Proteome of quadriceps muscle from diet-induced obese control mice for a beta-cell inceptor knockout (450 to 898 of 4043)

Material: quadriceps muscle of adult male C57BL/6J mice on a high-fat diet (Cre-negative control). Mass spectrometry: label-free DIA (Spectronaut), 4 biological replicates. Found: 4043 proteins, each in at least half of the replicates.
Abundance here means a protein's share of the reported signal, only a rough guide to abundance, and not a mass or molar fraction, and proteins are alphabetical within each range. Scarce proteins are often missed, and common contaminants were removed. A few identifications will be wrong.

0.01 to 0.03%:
gene name,description
Aamdc,Mth938 domain-containing protein
Abcb7,"Iron-sulfur clusters transporter ABCB7, mitochondrial"
Abcc9,ATP-binding cassette sub-family C member 9
Acaa2,"3-ketoacyl-CoA thiolase, mitochondrial"
Acot13,Acyl-coenzyme A thioesterase 13
Acot2,"Acyl-coenzyme A thioesterase 2, mitochondrial"
Acsl1,Long-chain-fatty-acid--CoA ligase 1
Acta1,"Actin, alpha skeletal muscle"
Actn4,"Isoform of P57780, Alpha-actinin-4"
Actr1a,Alpha-centractin
Adh5,Alcohol dehydrogenase class-3
Adprh,ADP-ribosylhydrolase ARH1
Aifm1,"Apoptosis-inducing factor 1, mitochondrial"
Akr1a1,Aldo-keto reductase family 1 member A1
Alpl,"Alkaline phosphatase, tissue-nonspecific isozyme"
Anxa5,Annexin A5
Anxa6,"Isoform of P14824, Annexin"
Anxa7,Annexin A7
Apobec2,C->U-editing enzyme APOBEC-2
Arf3/Arf1,ADP-ribosylation factor 3
Arpp19,cAMP-regulated phosphoprotein 19
Aspn,Asporin
Bcar1,Breast cancer anti-estrogen resistance protein 1
Cab39,Calcium-binding protein 39
Cacnb1,"Isoform of Q8R3Z5, Calcium channel voltage-dependent subunit beta 1"
Cacng6,Voltage-dependent calcium channel gamma-6 subunit
Calm1/Calm2/Calm3,Calmodulin-1
Capn1,Calpain-1 catalytic subunit
Capn2,Calpain-2 catalytic subunit
Capns1,Calpain small subunit 1
Capzb,F-actin-capping protein subunit beta
Cbr1,Carbonyl reductase [NADPH] 1
Cct2,T-complex protein 1 subunit beta
Cct4,T-complex protein 1 subunit delta
Cdnf,Cerebral dopamine neurotrophic factor
Cisd1,CDGSH iron-sulfur domain-containing protein 1
Ckmt2,"Creatine kinase S-type, mitochondrial"
Clpp,"ATP-dependent Clp protease proteolytic subunit, mitochondrial"
Cnpy2,Protein canopy homolog 2
Cobl,Protein cordon-bleu
Col15a1,Collagen alpha-1(XV) chain
Col5a2,Collagen alpha-2(V) chain
Cops2,COP9 signalosome complex subunit 2
Coq10a,"Isoform of E9Q3H6, Polyketide_cyc domain-containing protein"
Coq8a,"Atypical kinase COQ8A, mitochondrial"
Coro1b,Coronin-1B
Cpq,Carboxypeptidase Q
Cpt2,"Carnitine O-palmitoyltransferase 2, mitochondrial"
Crip2,Cysteine-rich protein 2
Cryz,Quinone oxidoreductase
Cs,"Citrate synthase, mitochondrial"
Csrp1,Cysteine and glycine-rich protein 1
Cul2,Cullin-2
Dag1,Dystroglycan 1
Dcun1d4,DCN1-like protein 4
Ddx1,ATP-dependent RNA helicase DDX1
Dhrs7c,Dehydrogenase/reductase SDR family member 7C
Dlat,"Dihydrolipoyllysine-residue acetyltransferase component of pyruvate dehydrogenase complex, mitochondrial"
Dld,"Dihydrolipoyl dehydrogenase, mitochondrial"
Dnajc11,DnaJ homolog subfamily C member 11
Dnpep,Aspartyl aminopeptidase
Dusp23,Dual specificity protein phosphatase 23
Dync1i2,"Isoform of O88487, WD_REPEATS_REGION domain-containing protein"
Ech1,"Delta(3,5)-Delta(2,4)-dienoyl-CoA isomerase, mitochondrial"
Ecpas,Proteasome adapter and scaffold protein ECM29
Eif2s1,Eukaryotic translation initiation factor 2 subunit 1
Eif3e,Eukaryotic translation initiation factor 3 subunit E
Eif3i,Eukaryotic translation initiation factor 3 subunit I
Eif3l,Eukaryotic translation initiation factor 3 subunit L
Eif4a2,Eukaryotic initiation factor 4A-II
Eif4e,Eukaryotic translation initiation factor 4E
Eml1,Echinoderm microtubule-associated protein-like 1
Eml2,Echinoderm microtubule-associated protein-like 2
Epm2a,Laforin
Eprs1,Bifunctional glutamate/proline--tRNA ligase
Eri3,ERI1 exoribonuclease 3
Etfb,Electron transfer flavoprotein subunit beta
Etfdh,"Electron transfer flavoprotein-ubiquinone oxidoreductase, mitochondrial"
Ethe1,"Persulfide dioxygenase ETHE1, mitochondrial"
Farsb,Phenylalanine--tRNA ligase beta subunit
Fgb,Fibrinogen beta chain
Fhod1,FH1/FH2 domain-containing protein 1
Fkbp3,Peptidyl-prolyl cis-trans isomerase FKBP3
Flna,Filamin-A
Fn3k,Fructosamine-3-kinase
Fsd2,Fibronectin type III and SPRY domain-containing protein 2
G3bp1,Ras GTPase-activating protein-binding protein 1
Gart,Trifunctional purine biosynthetic protein adenosine-3
Gdi2,Rab GDP dissociation inhibitor beta
Gm20441,"Gm20441 readthrough, Predicted gene 20441"
Gm4756,Predicted gene 4756
Gm49804,"Gm49804 readthrough, Nudix hydrolase domain-containing protein"
Gpx1,Glutathione peroxidase 1
Gspt1,Eukaryotic peptide chain release factor GTP-binding subunit ERF3A
Gsta3,Glutathione S-transferase A3
Gstm1,Glutathione S-transferase Mu 1
Gstm5,Glutathione S-transferase Mu 5
Gstp1,Glutathione S-transferase P 1
H1-3,Histone H1.3
Hadhb,"Trifunctional enzyme subunit beta, mitochondrial"
Hdhd2,Haloacid dehalogenase-like hydrolase domain-containing protein 2
Hm13,Signal peptide peptidase
Hmbs,Porphobilinogen deaminase
Hmgb2,High mobility group protein B2
Hmgb3,High mobility group protein B3
Hnrnpa1,Heterogeneous nuclear ribonucleoprotein A1
Hnrnpa2b1,Heterogeneous nuclear ribonucleoproteins A2/B1
Hnrnpab,Heterogeneous nuclear ribonucleoprotein A/B
Hnrnpd,"Isoform of Q60668, Heterogeneous nuclear ribonucleoprotein D0"
Hnrnpl,"Isoform of Q8R081, Heterogeneous nuclear ribonucleoprotein L"
Hpx,Hemopexin
Hsd17b10,"Isoform of O08756, 17beta-hydroxysteroid dehydrogenase type 10/short chain L-3-hydroxyacyl-CoA dehydrogenase"
Hspa1l,Heat shock 70 kDa protein 1-like
Hspa5,Endoplasmic reticulum chaperone BiP
Hspa9,"Stress-70 protein, mitochondrial"
Hspd1,"60 kDa heat shock protein, mitochondrial"
Huwe1,E3 ubiquitin-protein ligase HUWE1
Ide,"Isoform of Q9JHR7, Insulin-degrading enzyme"
Idh1,Isocitrate dehydrogenase [NADP] cytoplasmic
Ighg2b,"Isoform of P01867, Immunoglobulin heavy constant gamma 2B"
Ighg2c,"Isoform of F6TQW2, Immunoglobulin heavy constant gamma 2C"
Igkc,Immunoglobulin kappa constant
Ivd,"Isovaleryl-CoA dehydrogenase, mitochondrial"
Klhl31,Kelch-like protein 31
L2hgdh,"L-2-hydroxyglutarate dehydrogenase, mitochondrial"
Lama2,Laminin subunit alpha-2
Lamb2,Laminin subunit beta-2
Lcmt1,Leucine carboxyl methyltransferase 1
Ldhb,L-lactate dehydrogenase B chain
Letm1,Mitochondrial proton/calcium exchanger protein
Lin7a,Protein lin-7 homolog A
Lnpep,Leucyl-cystinyl aminopeptidase
Map2k3,Dual specificity mitogen-activated protein kinase kinase 3
Map3k20,Mitogen-activated protein kinase kinase kinase 20
Mapk10,Mitogen-activated protein kinase 10
Marchf5,E3 ubiquitin-protein ligase MARCHF5
Mbnl1,Muscleblind-like protein 1
Metap1,Methionine aminopeptidase 1
Mlec,Malectin
Mlycd,"Malonyl-CoA decarboxylase, mitochondrial"
Mpc2,Mitochondrial pyruvate carrier 2
Mpi,Mannose-6-phosphate isomerase
Mpst,3-mercaptopyruvate sulfurtransferase
Msi2,RNA-binding protein Musashi homolog 2
Msrb3,"Methionine-R-sulfoxide reductase B3, mitochondrial"
mt-Nd2,NADH-ubiquinone oxidoreductase chain 2
Mtatp8,ATP synthase F(0) complex subunit 8
Mthfd1,"C-1-tetrahydrofolate synthase, cytoplasmic"
Mtnd4,NADH-ubiquinone oxidoreductase chain 4
Myl3,Myosin light chain 3
Mylk2,"Myosin light chain kinase 2, skeletal/cardiac muscle"
Naxe,NAD(P)H-hydrate epimerase
Ndrg2,Protein NDRG2
Ndufb11,"NADH dehydrogenase [ubiquinone] 1 beta subcomplex subunit 11, mitochondrial"
Ndufb3,NADH dehydrogenase [ubiquinone] 1 beta subcomplex subunit 3
Ndufb8,"NADH dehydrogenase [ubiquinone] 1 beta subcomplex subunit 8, mitochondrial"
Ndufs8,"NADH dehydrogenase [ubiquinone] iron-sulfur protein 8, mitochondrial"
Nit1,Deaminated glutathione amidase
Nsf,Vesicle-fusing ATPase
Nt5c3a,Cytosolic 5'-nucleotidase 3A
Ogdh,2-oxoglutarate dehydrogenase complex component E1
Ola1,Obg-like ATPase 1
Opa1,"Dynamin-like GTPase OPA1, mitochondrial"
Ostf1,Osteoclast-stimulating factor 1
P4hb,Protein disulfide-isomerase
Pabpc1,Polyadenylate-binding protein 1
Pcbp2,Poly(rC)-binding protein 2
Pcca,"Propionyl-CoA carboxylase alpha chain, mitochondrial"
Pcx,"Isoform of Q05920, Pyruvate carboxylase"
Pcyox1,Prenylcysteine oxidase 1
Pde1c,"Isoform of Q64338, Phosphodiesterase"
Pdk2,"[Pyruvate dehydrogenase (acetyl-transferring)] kinase isozyme 2, mitochondrial"
Pdk4,"[Pyruvate dehydrogenase (acetyl-transferring)] kinase isozyme 4, mitochondrial"
Pdp1,"[Pyruvate dehydrogenase [acetyl-transferring]]-phosphatase 1, mitochondrial"
Pdpr,"Pyruvate dehydrogenase phosphatase regulatory subunit, mitochondrial"
Pepd,Xaa-Pro dipeptidase
Pfkp,"ATP-dependent 6-phosphofructokinase, platelet type"
Pitpna,Phosphatidylinositol transfer protein alpha isoform
Pla2g6,85/88 kDa calcium-independent phospholipase A2
Pon3,Serum paraoxonase/lactonase 3
Ppa1,Inorganic pyrophosphatase
Ppif,"Peptidyl-prolyl cis-trans isomerase F, mitochondrial"
Ppp1cb,Serine/threonine-protein phosphatase PP1-beta catalytic subunit
Ppp1r12b,Protein phosphatase 1 regulatory subunit 12B
Ppp1r7,Protein phosphatase 1 regulatory subunit 7
Ppp2cb,Serine/threonine-protein phosphatase 2A catalytic subunit beta isoform
Ppp2r2a,Serine/threonine-protein phosphatase 2A 55 kDa regulatory subunit B alpha isoform
Ppp5c,Serine/threonine-protein phosphatase 5
Prdx3,"Thioredoxin-dependent peroxide reductase, mitochondrial"
Prdx6,"Isoform of O08709, Peroxiredoxin-6"
Prep,Prolyl endopeptidase
Prkab2,5'-AMP-activated protein kinase subunit beta-2
Prkacb,cAMP-dependent protein kinase catalytic subunit beta
Prkar1a,cAMP-dependent protein kinase type I-alpha regulatory subunit
Prkar2a,"Isoform of P12367, cAMP-dependent protein kinase type II-alpha regulatory subunit"
Prph,Peripherin
Prps1,Ribose-phosphate pyrophosphokinase 1
Psmb5,Proteasome subunit beta type-5
Psmb6,Proteasome subunit beta type-6
Psmd1,26S proteasome non-ATPase regulatory subunit 1
Psmd11,26S proteasome non-ATPase regulatory subunit 11
Psmd7,26S proteasome non-ATPase regulatory subunit 7
Pura,Transcriptional activator protein Pur-alpha
Pzp,Pregnancy zone protein
Rab11b,Ras-related protein Rab-11B
Rab21,Ras-related protein Rab-21
Rack1,Small ribosomal subunit protein RACK1
Rap1a,Ras-related protein Rap-1A
Rbm39,RNA-binding protein 39
Reep1,"Isoform of Q8BGH4, Receptor expression-enhancing protein"
Rer1,Protein RER1
Retn,Resistin
Rgs3,Regulator of G-protein signaling 3
Rnf123,E3 ubiquitin-protein ligase RNF123
Rpl10,Large ribosomal subunit protein uL16
Rpl10a,"Isoform of P53026, Ribosomal protein"
Rpl12,Large ribosomal subunit protein uL11
Rpl26,Large ribosomal subunit protein uL24
Rpl27a,Large ribosomal subunit protein uL15
Rpl34,Large ribosomal subunit protein eL34
Rpl37a,Large ribosomal subunit protein eL43
Rpl3l,Large ribosomal subunit protein uL3-like
Rpl6,Large ribosomal subunit protein eL6
Rpl8,Large ribosomal subunit protein uL2
Rps12,Small ribosomal subunit protein eS12
Rps15,Small ribosomal subunit protein uS19
Rps17,Small ribosomal subunit protein eS17
Rps18,Small ribosomal subunit protein uS13
Rps27a,Ubiquitin-ribosomal protein eS31 fusion protein
Rps29,Small ribosomal subunit protein uS14
Rps8,Small ribosomal subunit protein eS8
RtcA,RNA 3'-terminal phosphate cyclase
Sars1,"Serine--tRNA ligase, cytoplasmic"
Sbk2,Serine/threonine-protein kinase SBK2
Sccpdh,Saccharopine dehydrogenase-like oxidoreductase
Scrn2,Secernin-2
Sdha,"Succinate dehydrogenase [ubiquinone] flavoprotein subunit, mitochondrial"
Selenbp1,Methanethiol oxidase
Selenot,Thioredoxin reductase-like selenoprotein T
Serpina1e,Alpha-1-antitrypsin 1-5
Serpinb6,Serpin B6
Serpinh1,Serpin H1
Setd7,Histone-lysine N-methyltransferase SETD7
Sh3bgr,SH3 domain-binding glutamic acid-rich protein
Sirt2,NAD-dependent protein deacetylase sirtuin-2
Smim11,Small integral membrane protein 11
Sms,Spermine synthase
Smyd2,N-lysine methyltransferase SMYD2
Sntb1,Beta-1-syntrophin
Snx3,Sorting nexin-3
Spg7,Mitochondrial inner membrane m-AAA protease component paraplegin
Ssr1,Translocon-associated protein subunit alpha
Stim1,Stromal interaction molecule 1
Strn4,Striatin-4
Suclg2,"Succinate--CoA ligase [GDP-forming] subunit beta, mitochondrial"
Synpo2l,Synaptopodin 2-like protein
Sypl1,Synaptophysin-like protein 1
Sypl2,Synaptophysin-like protein 2
Tagln,Transgelin
Tars3,"Threonine--tRNA ligase 2, cytoplasmic"
Tbcb,Tubulin-folding cofactor B
Thsd7b,Thrombospondin type-1 domain-containing protein 7B
Tmem109,Voltage-gated monoatomic cation channel TMEM109
Tmem167a,Protein kish-A
Tmod1,Tropomodulin-1
Tpm4,Tropomyosin alpha-4 chain
Trdn,Triadin
Tubb2a,Tubulin beta-2A chain
Txn,Thioredoxin
Txndc17,Thioredoxin domain-containing protein 17
Txnl1,Thioredoxin-like protein 1
Ube2g2,Ubiquitin-conjugating enzyme E2 G2
Uqcrh,"Cytochrome b-c1 complex subunit 6, mitochondrial"
Ybx3,Y-box-binding protein 3

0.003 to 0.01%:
gene,protein
Abhd12,Lysophosphatidylserine lipase ABHD12
Abi3bp,"ABI gene family, member 3 (NESH)-binding protein"
Ablim2,"Isoform of Q8BL65, Actin-binding LIM protein 2"
Acad8,"Isoform of Q9D7B6, Isobutyryl-CoA dehydrogenase, mitochondrial"
Actr2,Actin-related protein 2
Add2,Beta-adducin
Adrm1,Proteasomal ubiquitin receptor ADRM1
Ak2,"Adenylate kinase 2, mitochondrial"
Akr1b8,Aldose reductase-related protein 2
Amd2/Amd1,S-adenosylmethionine decarboxylase proenzyme 2
Ankrd2,Ankyrin repeat domain-containing protein 2
Ap2m1,AP-2 complex subunit mu
Apeh,Acylamino-acid-releasing enzyme
Apoa1,Apolipoprotein A-I
Apoa2,Apolipoprotein A-II
Apoc1,Apolipoprotein C-I
Arhgdib,Rho GDP-dissociation inhibitor 2
Arl8b,ADP-ribosylation factor-like protein 8B
Armt1,Damage-control phosphatase ARMT1
Atg14,Beclin 1-associated autophagy-related key regulator
Atp5me,"ATP synthase F(0) complex subunit e, mitochondrial"
Auh,"Methylglutaconyl-CoA hydratase, mitochondrial"
Bckdk,Branched-chain alpha-ketoacid dehydrogenase kinase
Bphl,Serine hydrolase BPHL
Btf3,Transcription factor BTF3
Cavin2,Caveolae-associated protein 2
Cavin3,Caveolae-associated protein 3
Ces1c,Carboxylesterase 1C
Ckb,Creatine kinase B-type
Cops3,COP9 signalosome complex subunit 3
Cpe,Carboxypeptidase E
Cul4a,Cullin-4A
Cul5,Cullin-5
Cyb5a,Cytochrome b5
Dcaf6,DDB1- and CUL4-associated factor 6
Dcun1d2,DCN1-like protein 2
Ddx39b,Spliceosome RNA helicase Ddx39b
Dync1i1,Cytoplasmic dynein 1 intermediate chain 1
Ehd4,EH domain-containing protein 4
Eif3a,Eukaryotic translation initiation factor 3 subunit A
Eif3b,Eukaryotic translation initiation factor 3 subunit B
Eif3c,Eukaryotic translation initiation factor 3 subunit C
Erp44,Endoplasmic reticulum resident protein 44
Esd,S-formylglutathione hydrolase
Farsa,Phenylalanine--tRNA ligase alpha subunit
Fermt2,Fermitin family homolog 2
Fgg,Fibrinogen gamma chain
Fkbp1a,Peptidyl-prolyl cis-trans isomerase FKBP1A
Ftl1,"Isoform of P29391, Ferritin"
Fxr1,RNA-binding protein FXR1
Gabarapl1,Gamma-aminobutyric acid receptor-associated protein-like 1
Get3,ATPase GET3
Gnb1,Guanine nucleotide-binding protein G(I)/G(S)/G(T) subunit beta-1
Gpc1,Glypican-1
Gpcpd1,Glycerophosphocholine phosphodiesterase GPCPD1
Gstz1,"Isoform of Q9WVL0, Maleylacetoacetate isomerase"
Hagh,"Isoform of Q99KB8, Hydroxyacylglutathione hydrolase, mitochondrial"
Hibadh,"3-hydroxyisobutyrate dehydrogenase, mitochondrial"
Hmgb1,High mobility group protein B1
Hnrnph1,Heterogeneous nuclear ribonucleoprotein H
Hrg,Histidine-rich glycoprotein
Hsp90b1,Endoplasmin
Ilk,Scaffold protein ILK
Inmt,Indolethylamine N-methyltransferase
Itpa,Inosine triphosphate pyrophosphatase
Itpka,Inositol-trisphosphate 3-kinase A
Kpna4,Importin subunit alpha-3
Lactb2,Endoribonuclease LACTB2
Lamtor5,Ragulator complex protein LAMTOR5
Lonp1,"Lon protease homolog, mitochondrial"
Lta4h,Leukotriene A-4 hydrolase
Lypla2,Acyl-protein thioesterase 2
Macroh2a1,Core histone macro-H2A.1
Manf,Mesencephalic astrocyte-derived neurotrophic factor
Mapk1,Mitogen-activated protein kinase 1
Mbp,Myelin basic protein
Mccc1,"Methylcrotonoyl-CoA carboxylase subunit alpha, mitochondrial"
Mccc2,"Methylcrotonoyl-CoA carboxylase beta chain, mitochondrial"
Mcpt4,"Isoform of P21812, Peptidase S1 domain-containing protein"
Mecp2,Methyl-CpG-binding protein 2
Memo1,Protein MEMO1
Mettl26,Methyltransferase-like 26
MGI:1915066,Uncharacterized protein C4orf54 homolog
Micos10,MICOS complex subunit Mic10
Mrpl28,Large ribosomal subunit protein bL28m
Mrpl45,Large ribosomal subunit protein mL45
Msn,Moesin
Mvp,Major vault protein
Myh15,"Myosin, heavy chain 15"
Myo1c,Unconventional myosin-Ic
Mypn,Myopalladin
Naca,"Nascent polypeptide-associated complex subunit alpha, muscle-specific form"
Nampt,Nicotinamide phosphoribosyltransferase
Ndufa2,NADH dehydrogenase [ubiquinone] 1 alpha subcomplex subunit 2
Ndufc2,NADH dehydrogenase [ubiquinone] 1 subunit C2
Nek9,Serine/threonine-protein kinase Nek9
Nexn,Nexilin
Nfs1,Cysteine desulfurase
Npepl1,Probable aminopeptidase NPEPL1
Nqo2,Ribosyldihydronicotinamide dehydrogenase [quinone]
Nudt9,"ADP-ribose pyrophosphatase, mitochondrial"
Osbp,Oxysterol-binding protein 1
Otud6b,Deubiquitinase OTUD6B
P01644,Ig kappa chain V-V region HP R16.7
Pabpc4,"Isoform of Q6PHQ9, Polyadenylate-binding protein"
Pafah1b2,Platelet-activating factor acetylhydrolase IB subunit alpha2
Pdlim3,"Isoform of O70209, PDZ and LIM domain protein 3"
Pex11b,Peroxisomal membrane protein 11B
Phkg1,"Phosphorylase b kinase gamma catalytic chain, skeletal muscle/heart isoform"
Plpbp,Pyridoxal phosphate homeostasis protein
Pmpca,Mitochondrial-processing peptidase subunit alpha
Por,NADPH--cytochrome P450 reductase
Ppp1r12c,Protein phosphatase 1 regulatory subunit 12C
Ppp2r5a,Serine/threonine-protein phosphatase 2A 56 kDa regulatory subunit alpha isoform
Ppp3cb,Serine/threonine-protein phosphatase 2B catalytic subunit beta isoform
Prkcq,Protein kinase C theta type
Prxl2a,Peroxiredoxin-like 2A
Psap,Prosaposin
Psmc3,26S proteasome regulatory subunit 6A
Psmc5,26S proteasome regulatory subunit 8
Psmd14,26S proteasome non-ATPase regulatory subunit 14
Psmd2,26S proteasome non-ATPase regulatory subunit 2
Psmd9,26S proteasome non-ATPase regulatory subunit 9
Psme4,Proteasome activator complex subunit 4
Ptges3,Prostaglandin E synthase 3
Qars1,Glutamine--tRNA ligase
Rab18,Ras-related protein Rab-18
Rac1,Ras-related C3 botulinum toxin substrate 1
Rad23a,UV excision repair protein RAD23 homolog A
Rbm24/Rbm38,RNA-binding protein 24
Rnaseh2a,Ribonuclease H2 subunit A
Rpl11,Large ribosomal subunit protein uL5
Rpl22,Large ribosomal subunit protein eL22
Rpl9,Large ribosomal subunit protein uL6
Rplp0,Large ribosomal subunit protein uL10
Rplp2,Large ribosomal subunit protein P2
Rps21,Small ribosomal subunit protein eS21
Rps6ka3,Ribosomal protein S6 kinase alpha-3
Rtn4ip1,"Isoform of Q924D0, Reticulon-4-interacting protein 1, mitochondrial"
RTRAF,"RNA transcription, translation and transport factor protein"
Scrn3,Secernin-3
Slc25a20,Mitochondrial carnitine/acylcarnitine carrier protein
Slc27a1,Long-chain fatty acid transport protein 1
Slc37a4,MFS domain-containing protein
Snrpb,Small nuclear ribonucleoprotein-associated protein B
Snx12,"Isoform of O70493, PX domain-containing protein"
Sptbn1,"Spectrin beta chain, non-erythrocytic 1"
Sqstm1,Sequestosome-1
Stat5b,Signal transducer and activator of transcription 5B
Stip1,Stress-induced-phosphoprotein 1
Stk38l,Serine/threonine-protein kinase 38-like
Stt3b,Dolichyl-diphosphooligosaccharide--protein glycosyltransferase subunit STT3B
Sun2,SUN domain-containing protein 2
Suox,"Sulfite oxidase, mitochondrial"
Synj1,"Isoform of Q8CHC4, Phosphoinositide 5-phosphatase"
Synm,Synemin
Synpo,Synaptopodin
Taco1,Translational activator of cytochrome c oxidase 1
Tapt1,Transmembrane anterior posterior transformation protein 1
Tcap,Telethonin
Tgfbi,Transforming growth factor-beta-induced protein ig-h3
Tgm2,Protein-glutamine gamma-glutamyltransferase 2
Them6,Protein THEM6
Timm9,Mitochondrial import inner membrane translocase subunit Tim9
Tkt,Transketolase
Tnxb,Tenascin XB
Tomm70,Mitochondrial import receptor subunit TOM70
Trim72,Tripartite motif-containing protein 72
Ttc19,"Tetratricopeptide repeat protein 19, mitochondrial"
Tuba1c,Tubulin alpha-1C chain
Ubac1,Ubiquitin-associated domain-containing protein 1
Utrn,Utrophin
Vps35,Vacuolar protein sorting-associated protein 35
Xirp1,"Isoform of O70373, Xin actin-binding repeat-containing protein 1"
Zyg11b,Protein zyg-11 homolog B